## Bos taurus CXXC motif containing zinc binding protein (CZIB)

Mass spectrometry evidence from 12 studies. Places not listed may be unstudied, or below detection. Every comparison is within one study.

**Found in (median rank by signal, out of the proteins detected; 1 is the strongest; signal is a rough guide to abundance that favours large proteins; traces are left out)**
testis — rank 490 of 4400 (1 study)
rumen wall — rank 260 of 560 (1 study)
liver — rank 340 of 720 (1 study)
vitreous humor — rank 520 of 1200 (1 study)
submandibular gland — rank 940 of 3100 (1 study)
skeletal muscle — rank 550 of 940 (1 study)
anterior pituitary — rank 1100 of 3800 (1 study)
corpus luteum — rank 860 of 1700 (1 study)
endometrial epithelial cells — rank 1000 of 1700 (1 study)
myoblasts — rank 1800 of 4800 (1 study)
arcuate nucleus — rank 1700 of 4300 (1 study)
kidney — rank 1900 of 5200 (1 study)
rumen epithelium — rank 1800 of 3000 (1 study)

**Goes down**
estrous cycle day >18 vs day 13-17 (regression) [corpus luteum of German Fleckvieh dairy cows]: 1.9× (n=8)